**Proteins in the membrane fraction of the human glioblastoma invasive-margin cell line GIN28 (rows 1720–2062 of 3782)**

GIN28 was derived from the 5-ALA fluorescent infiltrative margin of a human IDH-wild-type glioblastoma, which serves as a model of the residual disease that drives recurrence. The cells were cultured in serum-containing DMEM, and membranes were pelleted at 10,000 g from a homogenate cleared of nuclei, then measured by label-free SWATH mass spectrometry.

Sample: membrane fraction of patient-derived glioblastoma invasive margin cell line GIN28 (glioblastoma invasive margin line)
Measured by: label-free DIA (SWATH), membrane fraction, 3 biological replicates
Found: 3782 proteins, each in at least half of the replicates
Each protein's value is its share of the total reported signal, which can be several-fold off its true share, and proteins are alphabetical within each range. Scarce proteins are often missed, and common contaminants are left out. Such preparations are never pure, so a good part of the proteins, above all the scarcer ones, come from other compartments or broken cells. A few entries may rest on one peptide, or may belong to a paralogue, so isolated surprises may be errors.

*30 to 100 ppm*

| Gene | Protein name |
| --- | --- |
| ACSF2 | Medium-chain acyl-CoA ligase ACSF2, mitochondrial |
| ADAM9 | Disintegrin and metalloproteinase domain-containing protein 9 |
| ADK | Adenosine kinase |
| ADRM1 | Proteasomal ubiquitin receptor ADRM1 |
| AGFG1 | Arf-GAP domain and FG repeat-containing protein 1 |
| ALDH4A1 | Delta-1-pyrroline-5-carboxylate dehydrogenase, mitochondrial |
| ALDH6A1 | Methylmalonate-semialdehyde/malonate-semialdehyde dehydrogenase [acylating], mitochondrial |
| ALG8 | Dolichyl pyrophosphate Glc1Man9GlcNAc2 alpha-1,3-glucosyltransferase |
| AMZ2 | Archaemetzincin-2 |
| ANKLE2 | Ankyrin repeat and LEM domain-containing protein 2 |
| API5 | Apoptosis inhibitor 5 |
| APOOL | MICOS complex subunit MIC27 |
| APTX | Aprataxin |
| ARHGEF2 | Rho guanine nucleotide exchange factor 2 |
| ARL2 | ADP-ribosylation factor-like protein 2 |
| ARMCX3 | Armadillo repeat-containing X-linked protein 3 |
| ARPC1A | Actin-related protein 2/3 complex subunit 1A |
| ATG7 | Ubiquitin-like modifier-activating enzyme ATG7 |
| ATP13A1 | Endoplasmic reticulum transmembrane helix translocase |
| ATP6AP1 | V-type proton ATPase subunit S1 |
| ATP6V0D1 | V-type proton ATPase subunit d 1 |
| ATP6V1G1 | V-type proton ATPase subunit G 1 |
| ATP6V1H | V-type proton ATPase subunit H |
| BANF1 | Barrier-to-autointegration factor |
| BCKDHA | 2-oxoisovalerate dehydrogenase subunit alpha, mitochondrial |
| BET1 | BET1 homolog |
| BIN1 | Myc box-dependent-interacting protein 1 |
| BLVRB | Flavin reductase (NADPH) |
| BNIP1 | Vesicle transport protein SEC20 |
| CAST | Calpastatin |
| CCAR2 | Cell cycle and apoptosis regulator protein 2 |
| CCDC124 | Coiled-coil domain-containing protein 124 |
| CD46 | Membrane cofactor protein |
| CDV3 | Protein CDV3 homolog |
| CHLSN | Protein cholesin |
| CHMP3 | Charged multivesicular body protein 3 |
| CHP1 | Calcineurin B homologous protein 1 |
| CLN5 | Bis(monoacylglycero)phosphate synthase CLN5 |
| CLPB | Mitochondrial disaggregase |
| CLPP | ATP-dependent Clp protease proteolytic subunit, mitochondrial |
| CLPTM1L | Lipid scramblase CLPTM1L |
| CLPX | ATP-dependent clpX-like chaperone, mitochondrial |
| CNOT1 | CCR4-NOT transcription complex subunit 1 |
| CNOT3 | CCR4-NOT transcription complex subunit 3 |
| CNPY4 | Protein canopy homolog 4 |
| COA3 | Cytochrome c oxidase assembly factor 3 homolog, mitochondrial |
| COL12A1 | Collagen alpha-1(XII) chain |
| COPG2 | Coatomer subunit gamma-2 |
| COPS8 | COP9 signalosome complex subunit 8 |
| CORO1B | Coronin-1B |
| CORO7 | Coronin-7 |
| COX7C | Cytochrome c oxidase subunit 7C, mitochondrial |
| CPD | Carboxypeptidase D |
| CPNE1 | Copine-1 |
| CPT2 | Carnitine O-palmitoyltransferase 2, mitochondrial |
| CRAT | Carnitine O-acetyltransferase |
| CSNK1A1 | Casein kinase I isoform alpha |
| CSRP1 | Cysteine and glycine-rich protein 1 |
| CUL4B | Cullin-4B |
| CYB5R1 | NADH-cytochrome b5 reductase 1 |
| CYBC1 | Cytochrome b-245 chaperone 1 |
| CYP20A1 | Cytochrome P450 20A1 |
| CYP51A1 | Lanosterol 14-alpha demethylase |
| DARS2 | Aspartate--tRNA ligase, mitochondrial |
| DBI | Acyl-CoA-binding protein |
| DBNL | Drebrin-like protein |
| DCAKD | Dephospho-CoA kinase domain-containing protein |
| DCTN1 | Dynactin subunit 1 |
| DDAH1 | N(G),N(G)-dimethylarginine dimethylaminohydrolase 1 |
| DERL2 | Derlin-2 |
| DHFR | Dihydrofolate reductase |
| DHX15 | ATP-dependent RNA helicase DHX15 |
| DIABLO | Diablo IAP-binding mitochondrial protein |
| DIS3 | Exosome complex exonuclease RRP44 |
| DKC1 | H/ACA ribonucleoprotein complex subunit DKC1 |
| DNAJB1 | DnaJ homolog subfamily B member 1 |
| DNAJB4 | DnaJ homolog subfamily B member 4 |
| DNAJC10 | DnaJ homolog subfamily C member 10 |
| DNAJC9 | DnaJ homolog subfamily C member 9 |
| DOCK10 | Dedicator of cytokinesis protein 10 |
| DPP3 | Dipeptidyl peptidase 3 |
| DRG2 | Developmentally-regulated GTP-binding protein 2 |
| DUT | Deoxyuridine 5'-triphosphate nucleotidohydrolase, mitochondrial |
| DYSF | Dysferlin |
| EFHD2 | EF-hand domain-containing protein D2 |
| EI24 | Etoposide-induced protein 2.4 homolog |
| EIF3J | Eukaryotic translation initiation factor 3 subunit J |
| EIF4G3 | Eukaryotic translation initiation factor 4 gamma 3 |
| ELMOD2 | ELMO domain-containing protein 2 |
| ELOB | Elongin-B |
| EMC10 | ER membrane protein complex subunit 10 |
| EMC2 | ER membrane protein complex subunit 2 |
| EMC8 | ER membrane protein complex subunit 8 |
| EMD | Emerin |
| ENDOD1 | Endonuclease domain-containing 1 protein |
| EPHB4 | Ephrin type-B receptor 4 |
| EPS15L1 | Epidermal growth factor receptor substrate 15-like 1 |
| ERAP1 | Endoplasmic reticulum aminopeptidase 1 |
| ERGIC3 | Endoplasmic reticulum-Golgi intermediate compartment protein 3 |
| FAHD1 | Oxaloacetate tautomerase FAHD1, mitochondrial |
| FAM114A1 | Protein NOXP20 |
| FAM120A | Constitutive coactivator of PPAR-gamma-like protein 1 |
| FAM136A | Protein FAM136A |
| FAM50A | Protein FAM50A |
| FERMT2 | Fermitin family homolog 2 |
| FHL1 | Four and a half LIM domains protein 1 |
| FLII | Protein flightless-1 homolog |
| FUCA2 | Plasma alpha-L-fucosidase |
| FYN | Tyrosine-protein kinase Fyn |
| GCDH | Glutaryl-CoA dehydrogenase, mitochondrial |
| GFPT1 | Glutamine--fructose-6-phosphate aminotransferase [isomerizing] 1 |
| GFPT2 | Glutamine--fructose-6-phosphate aminotransferase [isomerizing] 2 |
| GLOD4 | Glyoxalase domain-containing protein 4 |
| GNAQ | Guanine nucleotide-binding protein G(q) subunit alpha |
| GOLGA2 | Golgin subfamily A member 2 |
| GOLGA4 | Golgin subfamily A member 4 |
| GOLGA5 | Golgin subfamily A member 5 |
| GOLGA7 | Golgin subfamily A member 7 |
| GOLPH3 | Golgi phosphoprotein 3 |
| GPT2 | Alanine aminotransferase 2 |
| GPX7 | Glutathione peroxidase 7 |
| GRWD1 | Glutamate-rich WD repeat-containing protein 1 |
| GSS | Glutathione synthetase |
| GTF2F2 | General transcription factor IIF subunit 2 |
| GTF3C3 | General transcription factor 3C polypeptide 3 |
| GYS1 | Glycogen [starch] synthase, muscle |
| HINT2 | Adenosine 5'-monophosphoramidase HINT2 |
| HK2 | Hexokinase-2 |
| HNRNPF | Heterogeneous nuclear ribonucleoprotein F |
| HNRNPH2 | Heterogeneous nuclear ribonucleoprotein H2 |
| HNRNPUL1 | Heterogeneous nuclear ribonucleoprotein U-like protein 1 |
| HNRNPUL2 | Heterogeneous nuclear ribonucleoprotein U-like protein 2 |
| HOMER3 | Homer protein homolog 3 |
| HUWE1 | E3 ubiquitin-protein ligase HUWE1 |
| IDH1 | Isocitrate dehydrogenase [NADP] cytoplasmic |
| IDH3G | Isocitrate dehydrogenase [NAD] subunit gamma, mitochondrial |
| IGF2BP2 | Insulin-like growth factor 2 mRNA-binding protein 2 |
| IL6ST | Interleukin-6 receptor subunit beta |
| ILKAP | Integrin-linked kinase-associated serine/threonine phosphatase 2C |
| IMPA1 | Inositol monophosphatase 1 |
| ITPR3 | Inositol 1,4,5-trisphosphate-gated calcium channel ITPR3 |
| IVD | Isovaleryl-CoA dehydrogenase, mitochondrial |
| JAK1 | Tyrosine-protein kinase JAK1 |
| KANK2 | KN motif and ankyrin repeat domain-containing protein 2 |
| KCNMA1 | Calcium-activated potassium channel subunit alpha-1 |
| KDELR1 | ER lumen protein-retaining receptor 1 |
| KEAP1 | Kelch-like ECH-associated protein 1 |
| KGD4 | Alpha-ketoglutarate dehydrogenase component 4 |
| KIAA2013 | Uncharacterized protein KIAA2013 |
| KIF1B | Kinesin-like protein KIF1B |
| KLC1 | Kinesin light chain 1 |
| KPNA3 | Importin subunit alpha-4 |
| KPNA4 | Importin subunit alpha-3 |
| LARP4 | La-related protein 4 |
| LARS2 | Leucine--tRNA ligase, mitochondrial |
| LIG3 | DNA ligase 3 |
| LNPK | Endoplasmic reticulum junction formation protein lunapark |
| LPCAT1 | Lysophosphatidylcholine acyltransferase 1 |
| LRRC40 | Leucine-rich repeat-containing protein 40 |
| LSM12 | Protein LSM12 |
| LSM2 | U6 snRNA-associated Sm-like protein LSm2 |
| LUC7L2 | Putative RNA-binding protein Luc7-like 2 |
| MAGOHB/MAGOH | Protein mago nashi homolog 2 |
| MAN2A1 | Alpha-mannosidase 2 |
| MAP3K20 | Mitogen-activated protein kinase kinase kinase 20 |
| MAPK3 | Mitogen-activated protein kinase 3 |
| MARK2 | Serine/threonine-protein kinase MARK2 |
| MAT2B | Methionine adenosyltransferase 2 subunit beta |
| MBLAC2 | Acyl-coenzyme A thioesterase MBLAC2 |
| MCM2 | DNA replication licensing factor MCM2 |
| MCM3 | DNA replication licensing factor MCM3 |
| MCM7 | DNA replication licensing factor MCM7 |
| ME2 | NAD-dependent malic enzyme, mitochondrial |
| MEAK7 | MTOR-associated protein MEAK7 |
| MFGE8 | Lactadherin |
| MFN2 | Mitofusin-2 |
| MGAT1 | Alpha-1,3-mannosyl-glycoprotein 2-beta-N-acetylglucosaminyltransferase |
| MICU1 | Calcium uptake protein 1, mitochondrial |
| MIX23 | Protein MIX23 |
| MMP2 | 72 kDa type IV collagenase |
| MOB1B/MOB1A | MOB kinase activator 1B |
| MOXD1 | DBH-like monooxygenase protein 1 |
| MPDZ | Multiple PDZ domain protein |
| MRPL12 | Large ribosomal subunit protein bL12m |
| MRPL18 | Large ribosomal subunit protein uL18m |
| MRPL21 | Large ribosomal subunit protein bL21m |
| MRPL23 | Large ribosomal subunit protein uL23m |
| MRPL24 | Large ribosomal subunit protein uL24m |
| MRPL44 | Large ribosomal subunit protein mL44 |
| MRPL48 | Large ribosomal subunit protein mL48 |
| MRPL54 | Large ribosomal subunit protein mL54 |
| MRPL58 | Large ribosomal subunit protein mL62 |
| MRPS31 | Small ribosomal subunit protein mS31 |
| MRPS35 | Small ribosomal subunit protein mS35 |
| MRPS6 | Small ribosomal subunit protein bS6m |
| MRPS9 | Small ribosomal subunit protein uS9m |
| MTX2 | Metaxin-2 |
| MYH10 | Myosin-10 |
| MYO6 | Unconventional myosin-VI |
| NAE1 | NEDD8-activating enzyme E1 regulatory subunit |
| NARS2 | Asparaginyl-tRNA synthetase |
| NAT10 | RNA cytidine acetyltransferase |
| NAT14 | Probable N-acetyltransferase 14 |
| NAXE | NAD(P)H-hydrate epimerase |
| NBAS | NBAS subunit of NRZ tethering complex |
| NCS1 | Neuronal calcium sensor 1 |
| NDRG3 | Protein NDRG3 |
| NDUFA5 | NADH dehydrogenase [ubiquinone] 1 alpha subcomplex subunit 5 |
| NEDD4 | E3 ubiquitin-protein ligase NEDD4 |
| NIT2 | Omega-amidase NIT2 |
| NOP56 | Nucleolar protein 56 |
| NT5DC3 | 5'-nucleotidase domain-containing protein 3 |
| NUBP2 | Cytosolic Fe-S cluster assembly factor NUBP2 |
| NUP205 | Nuclear pore complex protein Nup205 |
| OCIAD2 | OCIA domain-containing protein 2 |
| OSBPL8 | Oxysterol-binding protein-related protein 8 |
| OXA1L | Mitochondrial inner membrane protein OXA1L |
| P3H2 | Prolyl 3-hydroxylase 2 |
| P3H3 | Prolyl 3-hydroxylase 3 |
| PAFAH1B3 | Platelet-activating factor acetylhydrolase IB subunit alpha1 |
| PAK2 | Serine/threonine-protein kinase PAK 2 |
| PALS2 | Protein PALS2 |
| PBDC1 | Protein PBDC1 |
| PCYT1A | Choline-phosphate cytidylyltransferase A |
| PDCD1LG2 | Programmed cell death 1 ligand 2 |
| PDCL3 | Phosducin-like protein 3 |
| PDE12 | 2',5'-phosphodiesterase 12 |
| PDP1 | [Pyruvate dehydrogenase [acetyl-transferring]]-phosphatase 1, mitochondrial |
| PFAS | Phosphoribosylformylglycinamidine synthase |
| PIN1 | Peptidyl-prolyl cis-trans isomerase NIMA-interacting 1 |
| PIN4 | Peptidyl-prolyl cis-trans isomerase NIMA-interacting 4 |
| PLPBP | Pyridoxal phosphate homeostasis protein |
| PLXNB2 | Plexin-B2 |
| PMM2 | Phosphomannomutase 2 |
| PNPLA8 | Calcium-independent phospholipase A2-gamma |
| POLDIP2 | Polymerase delta-interacting protein 2 |
| PON2 | Serum paraoxonase/arylesterase 2 |
| PPFIBP1 | Liprin-beta-1 |
| PPIL1 | Peptidyl-prolyl cis-trans isomerase-like 1 |
| PRKAA1 | 5'-AMP-activated protein kinase catalytic subunit alpha-1 |
| PRKAG1 | 5'-AMP-activated protein kinase subunit gamma-1 |
| PRKAR2A | cAMP-dependent protein kinase type II-alpha regulatory subunit |
| PSMB8 | Proteasome subunit beta type-8 |
| PSMD6 | 26S proteasome non-ATPase regulatory subunit 6 |
| PTCD3 | Small ribosomal subunit protein mS39 |
| PTDSS1 | Phosphatidylserine synthase 1 |
| PTPN11 | Tyrosine-protein phosphatase non-receptor type 11 |
| PUF60 | Poly(U)-binding-splicing factor PUF60 |
| PUM1 | Pumilio homolog 1 |
| QKI | KH domain-containing RNA-binding protein QKI |
| QSOX2 | Sulfhydryl oxidase 2 |
| RAB12 | Ras-related protein Rab-12 |
| RAB8B | Ras-related protein Rab-8B |
| RALB | Ras-related protein Ral-B |
| RANBP2 | E3 SUMO-protein ligase RanBP2 |
| RBM8A | RNA-binding protein 8A |
| RBX1 | E3 ubiquitin-protein ligase RBX1 |
| RFC2 | Replication factor C subunit 2 |
| RFC4 | Replication factor C subunit 4 |
| RFT1 | Man(5)GlcNAc(2)-PP-dolichol translocation protein RFT1 |
| RHOT1 | Mitochondrial Rho GTPase 1 |
| RPA3 | Replication protein A 14 kDa subunit |
| SCAMP3 | Secretory carrier-associated membrane protein 3 |
| SEC22A | Vesicle-trafficking protein SEC22a |
| SEC23IP | SEC23-interacting protein |
| SEC24A | Protein transport protein Sec24A |
| SEL1L | Protein sel-1 homolog 1 |
| SERINC5 | Serine incorporator 5 |
| SF1 | Splicing factor 1 |
| SGPL1 | Sphingosine-1-phosphate lyase 1 |
| SKP1 | S-phase kinase-associated protein 1 |
| SLC12A2 | Solute carrier family 12 member 2 |
| SLC20A2 | Sodium-dependent phosphate transporter 2 |
| SLC25A12 | Electrogenic aspartate/glutamate antiporter SLC25A12, mitochondrial |
| SLC25A4 | ADP/ATP translocase 1 |
| SLC27A4 | Long-chain fatty acid transport protein 4 |
| SLC35A4 | SLC35A4 upstream open reading frame protein |
| SLC44A2 | Choline transporter-like protein 2 |
| SLC52A2 | Solute carrier family 52, riboflavin transporter, member 2 |
| SMARCA1 | SWI/SNF-related matrix-associated actin-dependent regulator of chromatin subfamily A member 1 |
| SMARCC2 | SWI/SNF complex subunit SMARCC2 |
| SMURF1 | E3 ubiquitin-protein ligase SMURF1 |
| SNRPB2 | U2 small nuclear ribonucleoprotein B'' |
| SPAG9 | C-Jun-amino-terminal kinase-interacting protein 4 |
| SPRYD4 | SPRY domain-containing protein 4 |
| SPRYD7 | SPRY domain-containing protein 7 |
| SPTLC3 | Serine palmitoyltransferase 3 |
| SRP72 | Signal recognition particle subunit SRP72 |
| STUB1 | E3 ubiquitin-protein ligase CHIP |
| STXBP6 | Syntaxin-binding protein 6 |
| SWAP70 | Switch-associated protein 70 |
| SYNGR2 | Synaptogyrin-2 |
| TAX1BP3 | Tax1-binding protein 3 |
| TBRG4 | FAST kinase domain-containing protein 4 |
| TEX264 | Testis-expressed protein 264 |
| TFB1M | Dimethyladenosine transferase 1, mitochondrial |
| TIMMDC1 | Complex I assembly factor TIMMDC1, mitochondrial |
| TJP1 | Tight junction protein 1 |
| TMED1 | Transmembrane emp24 domain-containing protein 1 |
| TMEM165 | Putative divalent cation/proton antiporter TMEM165 |
| TMEM181 | Transmembrane protein 181 |
| TMEM205 | Transmembrane protein 205 |
| TMEM30A | Cell cycle control protein 50A |
| TMEM63B | Mechanosensitive cation channel TMEM63B |
| TMOD3 | Tropomodulin-3 |
| TMPO | Lamina-associated polypeptide 2, isoform alpha |
| TMTC3 | Protein O-mannosyl-transferase TMTC3 |
| TOMM34 | Mitochondrial import receptor subunit TOM34 |
| TOP2A | DNA topoisomerase 2-alpha |
| TOR1AIP2 | Torsin-1A-interacting protein 2 |
| TPCN1 | Two pore channel protein 1 |
| TSG101 | Tumor susceptibility gene 101 protein |
| TSPAN4 | Tetraspanin-4 |
| TUBG1 | Tubulin gamma-1 chain |
| TWF1 | Twinfilin-1 |
| TXNDC12 | Thioredoxin domain-containing protein 12 |
| TXNL1 | Thioredoxin-like protein 1 |
| UBA2 | SUMO-activating enzyme subunit 2 |
| UBE2E3/UBE2E2 | Ubiquitin-conjugating enzyme E2 E3 |
| UBLCP1 | Ubiquitin-like domain-containing CTD phosphatase 1 |
| UBXN4 | UBX domain-containing protein 4 |
| UFC1 | Ubiquitin-fold modifier-conjugating enzyme 1 |
| UFD1 | Ubiquitin recognition factor in ER-associated degradation protein 1 |
| UFM1 | Ubiquitin-fold modifier 1 |
| UGP2 | UTP--glucose-1-phosphate uridylyltransferase |
| UNC45A | Protein unc-45 homolog A |
| UTRN | Utrophin |
| VAMP7 | Vesicle-associated membrane protein 7 |
| VASP | Vasodilator-stimulated phosphoprotein |
| VKORC1L1 | Vitamin K epoxide reductase complex subunit 1-like protein 1 |
| VPS16 | Vacuolar protein sorting-associated protein 16 homolog |
| VPS28 | Vacuolar protein sorting-associated protein 28 homolog |
| VWA8 | von Willebrand factor A domain-containing protein 8 |
| WDR70 | WD repeat-containing protein 70 |
| WLS | Protein wntless homolog |
| XPNPEP1 | Xaa-Pro aminopeptidase 1 |
| XPO1 | Exportin-1 |
| XRN2 | 5'-3' exoribonuclease 2 |
| YARS2 | Tyrosine--tRNA ligase, mitochondrial |
| YBX3 | Y-box-binding protein 3 |
| ZDHHC17 | Palmitoyltransferase ZDHHC17 |
| ZFR | Zinc finger RNA-binding protein |
| ZNF706 | Zinc finger protein 706 |